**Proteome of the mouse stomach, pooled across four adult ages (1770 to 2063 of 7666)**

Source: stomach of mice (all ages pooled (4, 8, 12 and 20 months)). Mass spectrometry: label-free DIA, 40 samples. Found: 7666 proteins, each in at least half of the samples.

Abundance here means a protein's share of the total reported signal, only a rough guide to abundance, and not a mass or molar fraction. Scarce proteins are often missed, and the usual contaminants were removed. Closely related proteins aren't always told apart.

| Rank | Gene | Accession | Protein name | Share (ppm) | Found in |
| --- | --- | --- | --- | --- | --- |
| 1770 | Cygb | Q9CX80 | Cytoglobin | 59 | 40/40 |
| 1771 | Gdap2 | Q9DBL2 | Ganglioside-induced differentiation-associated protein 2 | 59 | 40/40 |
| 1772 | Arl6ip1 | Q9JKW0 | ADP-ribosylation factor-like protein 6-interacting protein 1 | 59 | 40/40 |
| 1773 | Pak2 | Q8CIN4 | Serine/threonine-protein kinase PAK 2 | 59 | 40/40 |
| 1774 | Hgs | Q99LI8 | Hepatocyte growth factor-regulated tyrosine kinase substrate | 59 | 40/40 |
| 1775 | Rbm14 | Q8C2Q3 | RNA-binding protein 14 | 59 | 40/40 |
| 1776 | Aga | Q64191 | N(4)-(beta-N-acetylglucosaminyl)-L-asparaginase | 59 | 40/40 |
| 1777 | Nudc | O35685 | Nuclear migration protein nudC | 59 | 40/40 |
| 1778 | Sgcd | P82347 | Delta-sarcoglycan | 59 | 40/40 |
| 1779 | Fah | P35505 | Fumarylacetoacetase | 59 | 40/40 |
| 1780 | Rbp1 | Q00915 | Retinol-binding protein 1 | 59 | 40/40 |
| 1781 | Stk4 | Q9JI11 | Serine/threonine-protein kinase 4 | 59 | 40/40 |
| 1782 | Llgl2 | Q3TJ91 | LLGL scribble cell polarity complex component 2 | 59 | 40/40 |
| 1783 | Efhd2 | Q9D8Y0 | EF-hand domain-containing protein D2 | 59 | 40/40 |
| 1784 | Vcan | Q62059 | Versican core protein | 59 | 40/40 |
| 1785 | S100a13 | P97352 | Protein S100-A13 | 59 | 40/40 |
| 1786 | Tmed3 | Q78IS1 | Transmembrane emp24 domain-containing protein 3 | 58 | 40/40 |
| 1787 | Ykt6 | Q9CQW1 | Synaptobrevin homolog YKT6 | 58 | 40/40 |
| 1788 | Rexo2 | Q9D8S4 | Oligoribonuclease, mitochondrial | 58 | 40/40 |
| 1789 | Entpd1 | P55772 | Ectonucleoside triphosphate diphosphohydrolase 1 | 58 | 40/40 |
| 1790 | Tcea1 | P10711 | Transcription elongation factor A protein 1 | 58 | 40/40 |
| 1791 | Vps13c | Q8BX70 | Intermembrane lipid transfer protein VPS13C | 58 | 40/40 |
| 1792 | Rabac1 | Q9Z0S9 | Prenylated Rab acceptor protein 1 | 58 | 40/40 |
| 1793 | Rer1 | Q9CQU3 | Protein RER1 | 58 | 40/40 |
| 1794 | Pabpc4 | A3KFU5 | Polyadenylate-binding protein | 58 | 40/40 |
| 1795 | Rbbp4 | Q60972 | Histone-binding protein RBBP4 | 58 | 40/40 |
| 1796 | Gcn1 | E9PVA8 | Stalled ribosome sensor GCN1 | 58 | 40/40 |
| 1797 | Cp | Q61147 | Ceruloplasmin | 58 | 40/40 |
| 1798 | Ifi35 | Q9D8C4 | Interferon-induced 35 kDa protein homolog | 58 | 40/40 |
| 1799 | Prkcd | P28867 | Protein kinase C delta type | 58 | 40/40 |
| 1800 | Ccnt1 | Q9QWV9 | Cyclin-T1 | 58 | 38/40 |
| 1801 | Macroh2a2 | Q8CCK0 | Core histone macro-H2A.2 | 58 | 40/40 |
| 1802 | Vsig2 | Q9Z109 | V-set and immunoglobulin domain-containing protein 2 | 58 | 40/40 |
| 1803 | Yap1 | P46938 | Transcriptional coactivator YAP1 | 58 | 40/40 |
| 1804 | Fmo2 | Q8K2I3 | Dimethylaniline monooxygenase [N-oxide-forming] 2 | 58 | 40/40 |
| 1805 | Isg15 | Q64339 | Ubiquitin-like protein ISG15 | 58 | 40/40 |
| 1806 | Eif3j1/Eif3j2 | Q3UGC7 | Eukaryotic translation initiation factor 3 subunit J-A | 58 | 40/40 |
| 1807 | F13a1 | Q8BH61 | Coagulation factor XIII A chain | 58 | 40/40 |
| 1808 | Nap1l1 | P28656 | Nucleosome assembly protein 1-like 1 | 58 | 40/40 |
| 1809 | Cacna2d1 | O08532 | Voltage-dependent calcium channel subunit alpha-2/delta-1 | 58 | 40/40 |
| 1810 | Them5 | Q9CQJ0 | Acyl-coenzyme A thioesterase THEM5 | 57 | 38/40 |
| 1811 | Idi1 | P58044 | Isopentenyl-diphosphate Delta-isomerase 1 | 57 | 40/40 |
| 1812 | Upf1 | Q9EPU0 | Regulator of nonsense transcripts 1 | 57 | 40/40 |
| 1813 | Slc44a2 | Q8BY89 | Choline transporter-like protein 2 | 57 | 40/40 |
| 1814 | Naprt | Q8CC86 | Nicotinate phosphoribosyltransferase | 57 | 40/40 |
| 1815 | Gls | D3Z7P3 | Glutaminase kidney isoform, mitochondrial | 57 | 40/40 |
| 1816 | Acox1 | Q9R0H0 | Peroxisomal acyl-coenzyme A oxidase 1 | 57 | 40/40 |
| 1817 | Mrpl21 | Q9D1N9 | Large ribosomal subunit protein bL21m | 57 | 40/40 |
| 1818 | Necap2 | Q9D1J1 | Adaptin ear-binding coat-associated protein 2 | 57 | 40/40 |
| 1819 | Adsl | P54822 | Adenylosuccinate lyase | 57 | 40/40 |
| 1820 | Ddx17 | Q501J6 | Probable ATP-dependent RNA helicase DDX17 | 57 | 40/40 |
| 1821 | Bcas1 | Q80YN3 | Breast carcinoma-amplified sequence 1 homolog | 57 | 40/40 |
| 1822 | Mustn1 | Q99JI1 | Musculoskeletal embryonic nuclear protein 1 | 57 | 40/40 |
| 1823 | Slc25a24 | Q8BMD8 | Mitochondrial adenyl nucleotide antiporter SLC25A24 | 57 | 40/40 |
| 1824 | Htra2 | Q9JIY5 | Serine protease HTRA2, mitochondrial | 57 | 40/40 |
| 1825 | Derl1 | Q99J56 | Derlin-1 | 57 | 40/40 |
| 1826 | Bzw1 | Q9CQC6 | eIF5-mimic protein 2 | 57 | 40/40 |
| 1827 | Safb | D3YXK2 | Scaffold attachment factor B1 | 57 | 40/40 |
| 1828 | Vps33b | P59016 | Vacuolar protein sorting-associated protein 33B | 57 | 40/40 |
| 1829 | Dhx29 | Q6PGC1 | ATP-dependent RNA helicase DHX29 | 57 | 40/40 |
| 1830 | Sdr39u1 | Q5M8N4 | Epimerase family protein SDR39U1 | 57 | 40/40 |
| 1831 | Ddx39a | Q8VDW0 | ATP-dependent RNA helicase DDX39A | 57 | 40/40 |
| 1832 | Aldh18a1 | Q9Z110 | Delta-1-pyrroline-5-carboxylate synthase | 56 | 40/40 |
| 1833 | Eefsec | Q9JHW4 | Selenocysteine-specific elongation factor | 56 | 40/40 |
| 1834 | Sumo1 | P63166 | Small ubiquitin-related modifier 1 | 56 | 40/40 |
| 1835 | Larp1 | Q6ZQ58 | La-related protein 1 | 56 | 40/40 |
| 1836 | Nme3 | Q9WV85 | Nucleoside diphosphate kinase 3 | 56 | 40/40 |
| 1837 | Cpd | O89001 | Carboxypeptidase D | 56 | 40/40 |
| 1838 | Fahd2a | Q3TC72 | Oxaloacetate tautomerase Fahd2a, mitochondrial | 56 | 40/40 |
| 1839 | Rhog | P84096 | Rho-related GTP-binding protein RhoG | 56 | 40/40 |
| 1840 | Hmgcs2 | P54869 | Hydroxymethylglutaryl-CoA synthase, mitochondrial | 56 | 40/40 |
| 1841 | Ncln | Q8VCM8 | BOS complex subunit NCLN | 56 | 40/40 |
| 1842 | Matr3 | Q8K310 | Matrin-3 | 56 | 40/40 |
| 1843 | Retsat | Q64FW2 | All-trans-retinol 13,14-reductase | 56 | 40/40 |
| 1844 | Sec24d | Q6NXL1 | Sec24-related gene family, member D (S. cerevisiae) | 56 | 40/40 |
| 1845 | Mindy1 | Q76LS9 | Ubiquitin carboxyl-terminal hydrolase MINDY-1 | 56 | 40/40 |
| 1846 | Acad12 | D3Z7X0 | Acyl-Coenzyme A dehydrogenase family, member 12 | 56 | 40/40 |
| 1847 | Atl3 | Q91YH5 | Atlastin-3 | 56 | 40/40 |
| 1848 | Apoe | P08226 | Apolipoprotein E | 56 | 40/40 |
| 1849 | Gal3st4 | E9Q7N6 | Galactose-3-O-sulfotransferase 4 | 56 | 40/40 |
| 1850 | Wasf2 | Q8BH43 | Actin-binding protein WASF2 | 56 | 40/40 |
| 1851 | Pi4k2b | Q8CBQ5 | Phosphatidylinositol 4-kinase type 2-beta | 56 | 40/40 |
| 1852 | Ces1c | P23953 | Carboxylesterase 1C | 56 | 40/40 |
| 1853 | Gnaq | P21279 | Guanine nucleotide-binding protein G(q) subunit alpha | 56 | 40/40 |
| 1854 | Ier3ip1 | Q9CR20 | Immediate early response 3-interacting protein 1 | 56 | 40/40 |
| 1855 | Ufd1 | P70362 | Ubiquitin recognition factor in ER-associated degradation protein 1 | 56 | 40/40 |
| 1856 | Nipsnap1 | O55125 | Protein NipSnap homolog 1 | 56 | 40/40 |
| 1857 | Ociad1 | Q9CRD0 | OCIA domain-containing protein 1 | 55 | 40/40 |
| 1858 | Psat1 | Q99K85 | Phosphoserine aminotransferase | 55 | 40/40 |
| 1859 | Parpbp | Q6IRT3 | PCNA-interacting partner | 55 | 40/40 |
| 1860 | Scg2 | Q03517 | Secretogranin-2 | 55 | 40/40 |
| 1861 | Ear2 | P97425 | Eosinophil cationic protein 2 | 55 | 40/40 |
| 1862 | Rbm47 | Q91WT8 | RNA-binding protein 47 | 55 | 40/40 |
| 1863 | Dnajc10 | Q9DC23 | DnaJ homolog subfamily C member 10 | 55 | 40/40 |
| 1864 | Vbp1 | P61759 | Prefoldin subunit 3 | 55 | 40/40 |
| 1865 | Acat2 | Q8CAY6 | Acetyl-CoA acetyltransferase, cytosolic | 55 | 40/40 |
| 1866 | Nit2 | Q9JHW2 | Omega-amidase NIT2 | 55 | 40/40 |
| 1867 | Bclaf1 | Q8K019 | Bcl-2-associated transcription factor 1 | 55 | 40/40 |
| 1868 | Rala | P63321 | Ras-related protein Ral-A | 55 | 40/40 |
| 1869 | S100a16 | Q9D708 | Protein S100-A16 | 55 | 40/40 |
| 1870 | Ppp1r7 | Q3UM45 | Protein phosphatase 1 regulatory subunit 7 | 55 | 40/40 |
| 1871 | Actbl2 | Q8BFZ3 | Beta-actin-like protein 2 | 55 | 40/40 |
| 1872 | Ccar2 | Q8VDP4 | Cell cycle and apoptosis regulator protein 2 | 55 | 40/40 |
| 1873 | Acot9 | Q9R0X4 | Acyl-coenzyme A thioesterase 9, mitochondrial | 55 | 40/40 |
| 1874 | Snx9 | Q91VH2 | Sorting nexin-9 | 55 | 40/40 |
| 1875 | Vamp3 | P63024 | Vesicle-associated membrane protein 3 | 55 | 40/40 |
| 1876 | Mlip | Q5FW52 | Muscular LMNA-interacting protein | 55 | 36/40 |
| 1877 | Emc1 | Q8C7X2 | ER membrane protein complex subunit 1 | 55 | 40/40 |
| 1878 | Tha1 | Q6XPS7 | L-threonine aldolase | 55 | 40/40 |
| 1879 | Adipoq | Q60994 | Adiponectin | 55 | 40/40 |
| 1880 | Apmap | Q9D7N9 | Adipocyte plasma membrane-associated protein | 55 | 40/40 |
| 1881 | Tspo | P50637 | Translocator protein | 54 | 40/40 |
| 1882 | Mydgf | Q9CPT4 | Myeloid-derived growth factor | 54 | 40/40 |
| 1883 | Pygm | Q9WUB3 | Glycogen phosphorylase, muscle form | 54 | 40/40 |
| 1884 | Smad2 | Q62432 | Mothers against decapentaplegic homolog 2 | 54 | 40/40 |
| 1885 | Psmd4 | O35226 | 26S proteasome non-ATPase regulatory subunit 4 | 54 | 40/40 |
| 1886 | Apoa2 | P09813 | Apolipoprotein A-II | 54 | 40/40 |
| 1887 | Tln2 | Q71LX4 | Talin-2 | 54 | 40/40 |
| 1888 | Csad | Q9DBE0 | Cysteine sulfinic acid decarboxylase | 54 | 40/40 |
| 1889 | Clip2 | Q9Z0H8 | CAP-Gly domain-containing linker protein 2 | 54 | 40/40 |
| 1890 | Ermp1 | Q3UVK0 | Endoplasmic reticulum metallopeptidase 1 | 54 | 40/40 |
| 1891 | Plvap | Q91VC4 | Plasmalemma vesicle-associated protein | 54 | 40/40 |
| 1892 | Add3 | Q9QYB5 | Gamma-adducin | 54 | 40/40 |
| 1893 | Psmb7 | P70195 | Proteasome subunit beta type-7 | 54 | 40/40 |
| 1894 | Bax | Q07813 | Apoptosis regulator BAX | 54 | 40/40 |
| 1895 | Sephs1 | Q8BH69 | Selenide, water dikinase 1 | 54 | 40/40 |
| 1896 | Dlg1 | Q811D0 | Disks large homolog 1 | 54 | 40/40 |
| 1897 | Tial1 | P70318 | Nucleolysin TIAR | 54 | 40/40 |
| 1898 | Dnajc8 | Q6NZB0 | DnaJ homolog subfamily C member 8 | 54 | 40/40 |
| 1899 | Farsa | Q8C0C7 | Phenylalanine--tRNA ligase alpha subunit | 54 | 40/40 |
| 1900 | Tsfm | Q9CZR8 | Elongation factor Ts, mitochondrial | 54 | 40/40 |
| 1901 | Cacybp | Q9CXW3 | Calcyclin-binding protein | 54 | 40/40 |
| 1902 | Rdh11 | Q9QYF1 | Retinol dehydrogenase 11 | 54 | 40/40 |
| 1903 | Igkv6-23 | A0A140T8N5 | Immunoglobulin kappa variable 6-23 | 54 | 40/40 |
| 1904 | Elmod2 | Q8BGF6 | ELMO domain-containing protein 2 | 54 | 40/40 |
| 1905 | Igkv10-96 | A0A140T8M1 | Immunoglobulin kappa variable 10-96 | 53 | 40/40 |
| 1906 | Endog | O08600 | Endonuclease G, mitochondrial | 53 | 40/40 |
| 1907 | Hnrnpll | Q921F4 | Heterogeneous nuclear ribonucleoprotein L-like | 53 | 40/40 |
| 1908 | Sarg | Q8BI29 | Specifically androgen-regulated gene protein | 53 | 40/40 |
| 1909 | Snrpd1 | P62315 | Small nuclear ribonucleoprotein Sm D1 | 53 | 40/40 |
| 1910 | Chp1 | P61022 | Calcineurin B homologous protein 1 | 53 | 40/40 |
| 1911 | Atp6v1h | Q8BVE3 | V-type proton ATPase subunit H | 53 | 40/40 |
| 1912 | Ptma | P26350 | Prothymosin alpha | 53 | 40/40 |
| 1913 | Gnpda1 | O88958 | Glucosamine-6-phosphate deaminase 1 | 53 | 40/40 |
| 1914 | Esyt2 | Q3TZZ7 | Extended synaptotagmin-2 | 53 | 40/40 |
| 1915 | Mrpl53 | Q9D1H8 | Large ribosomal subunit protein mL53 | 53 | 40/40 |
| 1916 | Ptges2 | Q8BWM0 | Prostaglandin E synthase 2 | 53 | 40/40 |
| 1917 | Lrba | Q9ESE1 | Lipopolysaccharide-responsive and beige-like anchor protein | 53 | 40/40 |
| 1918 | Cpb1 | B2RS76 | carboxypeptidase B1 (Tissue) | 53 | 40/40 |
| 1919 | Galk2 | Q68FH4 | N-acetylgalactosamine kinase | 53 | 40/40 |
| 1920 | Rdh7 | O88451 | Retinol dehydrogenase 7 | 53 | 40/40 |
| 1921 | Thnsl2 | Q80W22 | Threonine synthase-like 2 | 53 | 40/40 |
| 1922 | Lamtor5 | Q9D1L9 | Ragulator complex protein LAMTOR5 | 53 | 40/40 |
| 1923 | Galnt2 | Q6PB93 | Polypeptide N-acetylgalactosaminyltransferase 2 | 53 | 40/40 |
| 1924 | Tom1l2 | Q5SRX1 | TOM1-like protein 2 | 53 | 40/40 |
| 1925 | Lrrc8a | Q80WG5 | Volume-regulated anion channel subunit LRRC8A | 53 | 40/40 |
| 1926 | Rab27a | Q9ERI2 | Ras-related protein Rab-27A | 53 | 40/40 |
| 1927 | Dcxr | Q91X52 | L-xylulose reductase | 53 | 40/40 |
| 1928 | Gbp2 | Q9Z0E6 | Guanylate-binding protein 2 | 53 | 40/40 |
| 1929 | Man1a1 | P45700 | Mannosyl-oligosaccharide 1,2-alpha-mannosidase IA | 53 | 40/40 |
| 1930 | Glg1 | Q61543 | Golgi apparatus protein 1 | 53 | 40/40 |
| 1931 | Mapre3 | Q6PER3 | Microtubule-associated protein RP/EB family member 3 | 53 | 40/40 |
| 1932 | Itpa | Q9D892 | Inosine triphosphate pyrophosphatase | 52 | 40/40 |
| 1933 | Tpr | F6ZDS4 | Nucleoprotein TPR | 52 | 40/40 |
| 1934 | Ppil1 | Q9D0W5 | Peptidyl-prolyl cis-trans isomerase-like 1 | 52 | 40/40 |
| 1935 | Sec16a | E9QAT4 | Protein transport protein Sec16A | 52 | 40/40 |
| 1936 | Mycbp | Q9EQS3 | c-Myc-binding protein | 52 | 40/40 |
| 1937 | Nfs1 | Q9Z1J3 | Cysteine desulfurase | 52 | 40/40 |
| 1938 | Upp1 | P52624 | Uridine phosphorylase 1 | 52 | 40/40 |
| 1939 | Snrpa | Q62189 | U1 small nuclear ribonucleoprotein A | 52 | 40/40 |
| 1940 | Psmd14 | O35593 | 26S proteasome non-ATPase regulatory subunit 14 | 52 | 40/40 |
| 1941 | Bub3 | Q9WVA3 | Mitotic checkpoint protein BUB3 | 52 | 40/40 |
| 1942 | Cfb | P04186 | Complement factor B | 52 | 40/40 |
| 1943 | Serpinb3c | A2RSF9 | Serine (Or cysteine) peptidase inhibitor, clade B, member 3C | 52 | 40/40 |
| 1944 | Mesd | Q9ERE7 | LRP chaperone MESD | 52 | 40/40 |
| 1945 | Gps1 | Q99LD4 | COP9 signalosome complex subunit 1 | 52 | 40/40 |
| 1946 | Rcn3 | Q8BH97 | Reticulocalbin-3 | 52 | 40/40 |
| 1947 | Fgb | Q8K0E8 | Fibrinogen beta chain | 52 | 40/40 |
| 1948 | Ppat | Q8CIH9 | Amidophosphoribosyltransferase | 52 | 40/40 |
| 1949 | Cartpt | P56388 | Cocaine- and amphetamine-regulated transcript protein | 52 | 40/40 |
| 1950 | Clint1 | Q99KN9 | Clathrin interactor 1 | 52 | 40/40 |
| 1951 | Tmco1 | Q921L3 | Calcium load-activated calcium channel | 52 | 40/40 |
| 1952 | Pdcd2 | P46718 | Programmed cell death protein 2 | 52 | 40/40 |
| 1953 | Serpinb3a | G3X9V8 | Serine (or cysteine) peptidase inhibitor, clade B (ovalbumin), member 3A | 52 | 40/40 |
| 1954 | Cyrib | Q921M7 | CYFIP-related Rac1 interactor B | 52 | 40/40 |
| 1955 | Dync1li2 | Q6PDL0 | Cytoplasmic dynein 1 light intermediate chain 2 | 52 | 40/40 |
| 1956 | Lactb2 | Q99KR3 | Endoribonuclease LACTB2 | 52 | 40/40 |
| 1957 | Gba1 | P17439 | Lysosomal acid glucosylceramidase | 52 | 40/40 |
| 1958 | Mucl3 | Q3TNW5 | Mucin-like protein 3 | 52 | 40/40 |
| 1959 | Raly | Q64012 | RNA-binding protein Raly | 52 | 40/40 |
| 1960 | Mpi | Q924M7 | Mannose-6-phosphate isomerase | 52 | 40/40 |
| 1961 | U2af1 | Q9D883 | Splicing factor U2AF 35 kDa subunit | 51 | 40/40 |
| 1962 | Cel | Q64285 | Bile salt-activated lipase | 51 | 40/40 |
| 1963 | Rnps1 | Q99M28 | RNA-binding protein with serine-rich domain 1 | 51 | 40/40 |
| 1964 | Snx6 | Q6P8X1 | Sorting nexin-6 | 51 | 40/40 |
| 1965 | Hid1 | Q8R1F6 | Protein HID1 | 51 | 40/40 |
| 1966 | Ruvbl1 | P60122 | RuvB-like 1 | 51 | 40/40 |
| 1967 | Cd47 | Q61735 | Leukocyte surface antigen CD47 | 51 | 40/40 |
| 1968 | Mrps5 | Q99N87 | Small ribosomal subunit protein uS5m | 51 | 40/40 |
| 1969 | Mia3 | Q8BI84 | Transport and Golgi organization protein 1 homolog | 51 | 40/40 |
| 1970 | Stt3b | Q3TDQ1 | Dolichyl-diphosphooligosaccharide--protein glycosyltransferase subunit STT3B | 51 | 40/40 |
| 1971 | Dsg2 | O55111 | Desmoglein-2 | 51 | 40/40 |
| 1972 | Rad21 | Q61550 | Double-strand-break repair protein rad21 homolog | 51 | 40/40 |
| 1973 | Msmo1 | Q9CRA4 | Methylsterol monooxygenase 1 | 51 | 40/40 |
| 1974 | Akr1c6 | P70694 | Estradiol 17 beta-dehydrogenase 5 | 51 | 40/40 |
| 1975 | Cfh | P06909 | Complement factor H | 51 | 40/40 |
| 1976 | Niban2 | Q8R1F1 | Protein Niban 2 | 51 | 40/40 |
| 1977 | Cast | P51125 | Calpastatin | 51 | 40/40 |
| 1978 | Dbn1 | Q9QXS6 | Drebrin | 51 | 40/40 |
| 1979 | Stxbp2 | Q64324 | Syntaxin-binding protein 2 | 51 | 40/40 |
| 1980 | Sf3a2 | Q62203 | Splicing factor 3A subunit 2 | 50 | 40/40 |
| 1981 | Impdh2 | P24547 | Inosine-5'-monophosphate dehydrogenase 2 | 50 | 40/40 |
| 1982 | Myo1b | P46735 | Unconventional myosin-Ib | 50 | 40/40 |
| 1983 | Pabpn1 | Q8CCS6 | Polyadenylate-binding protein 2 | 50 | 40/40 |
| 1984 | Lsm7 | Q9CQQ8 | U6 snRNA-associated Sm-like protein LSm7 | 50 | 40/40 |
| 1985 | Gnai1 | B2RSH2 | Guanine nucleotide-binding protein G(i) subunit alpha-1 | 50 | 40/40 |
| 1986 | Ubqln4 | Q99NB8 | Ubiquilin-4 | 50 | 40/40 |
| 1987 | Nceh1 | Q8BLF1 | Neutral cholesterol ester hydrolase 1 | 50 | 40/40 |
| 1988 | Bche | Q03311 | Cholinesterase | 50 | 40/40 |
| 1989 | Arhgef7 | Q9ES28 | Rho guanine nucleotide exchange factor 7 | 50 | 40/40 |
| 1990 | Timm10 | P62073 | Mitochondrial import inner membrane translocase subunit Tim10 | 50 | 40/40 |
| 1991 | Nampt | Q99KQ4 | Nicotinamide phosphoribosyltransferase | 50 | 40/40 |
| 1992 | Pgm3 | Q9CYR6 | Phosphoacetylglucosamine mutase | 50 | 40/40 |
| 1993 | Gstm3 | P19639 | Glutathione S-transferase Mu 3 | 50 | 40/40 |
| 1994 | Cr1l | Q64735 | Complement component receptor 1-like protein | 50 | 40/40 |
| 1995 | Herc4 | Q6PAV2 | Probable E3 ubiquitin-protein ligase HERC4 | 50 | 40/40 |
| 1996 | Cbr4 | Q91VT4 | 3-oxoacyl-[acyl-carrier-protein] reductase | 50 | 40/40 |
| 1997 | Pepd | Q11136 | Xaa-Pro dipeptidase | 50 | 40/40 |
| 1998 | Fgg | Q8VCM7 | Fibrinogen gamma chain | 50 | 40/40 |
| 1999 | Grb2 | Q60631 | Growth factor receptor-bound protein 2 | 50 | 40/40 |
| 2000 | Podxl | Q9R0M4 | Podocalyxin | 50 | 40/40 |
| 2001 | Fahd1 | Q8R0F8 | Oxaloacetate tautomerase FAHD1, mitochondrial | 49 | 40/40 |
| 2002 | Mri1 | Q9CQT1 | Methylthioribose-1-phosphate isomerase | 49 | 40/40 |
| 2003 | Dcun1d1 | Q9QZ73 | DCN1-like protein 1 | 49 | 40/40 |
| 2004 | Svil | Q8K4L3 | Supervillin | 49 | 40/40 |
| 2005 | Arfgap3 | Q9D8S3 | ADP-ribosylation factor GTPase-activating protein 3 | 49 | 40/40 |
| 2006 | Clpb | Q60649 | Mitochondrial disaggregase | 49 | 40/40 |
| 2007 | Gcat | O88986 | 2-amino-3-ketobutyrate coenzyme A ligase, mitochondrial | 49 | 40/40 |
| 2008 | Dek | Q7TNV0 | Protein DEK | 49 | 40/40 |
| 2009 | Sirt2 | Q8VDQ8 | NAD-dependent protein deacetylase sirtuin-2 | 49 | 40/40 |
| 2010 | Prkar2b | P31324 | cAMP-dependent protein kinase type II-beta regulatory subunit | 49 | 40/40 |
| 2011 | Pcsk1n | Q9QXV0 | ProSAAS | 49 | 40/40 |
| 2012 | Jpt2 | Q6PGH2 | Jupiter microtubule associated homolog 2 | 49 | 40/40 |
| 2013 | Cdc42ep1 | Q91W92 | Cdc42 effector protein 1 | 49 | 40/40 |
| 2014 | Dhrs11 | Q3U0B3 | Dehydrogenase/reductase SDR family member 11 | 49 | 40/40 |
| 2015 | Plin4 | O88492 | Perilipin-4 | 49 | 40/40 |
| 2016 | Itgav | P43406 | Integrin alpha-V | 49 | 40/40 |
| 2017 | Pdhx | Q8BKZ9 | Pyruvate dehydrogenase protein X component, mitochondrial | 49 | 40/40 |
| 2018 | Znrd2 | P56873 | Protein ZNRD2 | 49 | 40/40 |
| 2019 | Actl6a | Q9Z2N8 | Actin-like protein 6A | 49 | 40/40 |
| 2020 | Acsf3 | Q3URE1 | Malonate--CoA ligase ACSF3, mitochondrial | 49 | 40/40 |
| 2021 | Ap3b1 | Q9Z1T1 | AP-3 complex subunit beta-1 | 49 | 40/40 |
| 2022 | Mrpl13 | Q9D1P0 | Large ribosomal subunit protein uL13m | 49 | 40/40 |
| 2023 | Atp6v1g1 | Q9CR51 | V-type proton ATPase subunit G 1 | 49 | 40/40 |
| 2024 | Parp1 | P11103 | Poly [ADP-ribose] polymerase 1 | 49 | 40/40 |
| 2025 | Luc7l3 | Q5SUF2 | Luc7-like protein 3 | 49 | 40/40 |
| 2026 | Lad1 | P57016 | Ladinin-1 | 49 | 40/40 |
| 2027 | Nmt1 | O70310 | Glycylpeptide N-tetradecanoyltransferase 1 | 49 | 40/40 |
| 2028 | Cpq | Q9WVJ3 | Carboxypeptidase Q | 49 | 40/40 |
| 2029 | Son | Q9QX47 | Protein SON | 48 | 40/40 |
| 2030 | Gmppa | Q922H4 | Mannose-1-phosphate guanylyltransferase regulatory subunit alpha | 48 | 40/40 |
| 2031 | Arl3 | Q9WUL7 | ADP-ribosylation factor-like protein 3 | 48 | 40/40 |
| 2032 | Scrib | Q80U72 | Protein scribble homolog | 48 | 40/40 |
| 2033 | Cdc5l | Q6A068 | Cell division cycle 5-like protein | 48 | 40/40 |
| 2034 | Kpna2 | P52293 | Importin subunit alpha-1 | 48 | 40/40 |
| 2035 | Ttll12 | Q3UDE2 | Tubulin--tyrosine ligase-like protein 12 | 48 | 40/40 |
| 2036 | Avil | O88398 | Advillin | 48 | 40/40 |
| 2037 | Acot11 | Q8VHQ9 | Acyl-coenzyme A thioesterase 11 | 48 | 40/40 |
| 2038 | Slc26a9 | Q8BU91 | Solute carrier family 26 member 9 | 48 | 40/40 |
| 2039 | Nolc1 | E9Q5C9 | Nucleolar and coiled-body phosphoprotein 1 | 48 | 40/40 |
| 2040 | Stk39 | Q9Z1W9 | STE20/SPS1-related proline-alanine-rich protein kinase | 48 | 40/40 |
| 2041 | Top2b | Q64511 | DNA topoisomerase 2-beta | 48 | 40/40 |
| 2042 | Srrt | Q99MR6 | Serrate RNA effector molecule homolog | 48 | 40/40 |
| 2043 | Akap9 | Q70FJ1 | A-kinase anchor protein 9 | 48 | 40/40 |
| 2044 | Myo6 | Q64331 | Unconventional myosin-VI | 48 | 40/40 |
| 2045 | Prnp | P04925 | Major prion protein | 48 | 40/40 |
| 2046 | Gsk3b | Q9WV60 | Glycogen synthase kinase-3 beta | 48 | 40/40 |
| 2047 | Slc39a11 | Q8BWY7 | Zinc transporter ZIP11 | 48 | 40/40 |
| 2048 | Asrgl1 | Q8C0M9 | Isoaspartyl peptidase/L-asparaginase | 48 | 40/40 |
| 2049 | Prph | P15331 | Peripherin | 48 | 40/40 |
| 2050 | Ubap2l | Q80X50 | Ubiquitin-associated protein 2-like | 48 | 40/40 |
| 2051 | Czib | Q8BHG2 | CXXC motif containing zinc binding protein | 48 | 40/40 |
| 2052 | Nid2 | O88322 | Nidogen-2 | 48 | 40/40 |
| 2053 | Nckap1 | P28660 | Nck-associated protein 1 | 48 | 40/40 |
| 2054 | Chordc1 | Q9D1P4 | Cysteine and histidine-rich domain-containing protein 1 | 48 | 40/40 |
| 2055 | Aimp2 | Q8R010 | Aminoacyl tRNA synthase complex-interacting multifunctional protein 2 | 48 | 40/40 |
| 2056 | Erbin | Q80TH2 | Erbin | 47 | 40/40 |
| 2057 | Diablo | Q9JIQ3 | Diablo IAP-binding mitochondrial protein | 47 | 40/40 |
| 2058 | Tom1 | O88746 | Target of Myb1 membrane trafficking protein | 47 | 40/40 |
| 2059 | Osbp | Q3B7Z2 | Oxysterol-binding protein 1 | 47 | 40/40 |
| 2060 | Pklr | P53657 | Pyruvate kinase PKLR | 47 | 40/40 |
| 2061 | Naa15 | Q80UM3 | N-alpha-acetyltransferase 15, NatA auxiliary subunit | 47 | 40/40 |
| 2062 | Plg | P20918 | Plasminogen | 47 | 40/40 |
| 2063 | Stmn1 | P54227 | Stathmin | 47 | 40/40 |